**Gallus gallus CAMLG Calcium signal-modulating cyclophilin ligand**

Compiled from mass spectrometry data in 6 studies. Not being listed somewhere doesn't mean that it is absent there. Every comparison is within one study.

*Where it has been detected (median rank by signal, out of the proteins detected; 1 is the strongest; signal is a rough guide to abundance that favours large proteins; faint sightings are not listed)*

brain: no. 2000 of 6300 (1 study)
midbrain: no. 2600 of 5800 (1 study)
DT40 cells: no. 2600 of 5100 (2 studies, 2300 to 2900)
chondrogenic micromass culture: no. 3500 of 5900 (1 study)

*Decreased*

day 15 vs day 1 of chondrogenic culture [chondrogenic micromass cultures from chicken embryonic limb bud chondroprogenitor cells]: quantified only in Day 1 (n=3)
day 6 vs day 1 of chondrogenic culture [chondrogenic micromass cultures from chicken embryonic limb bud chondroprogenitor cells]: quantified only in Day 1 (n=3)

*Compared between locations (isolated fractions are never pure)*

migrasomes (collagen) vs cell body [Gallus gallus embryo cells]: 1.9× higher (n=3)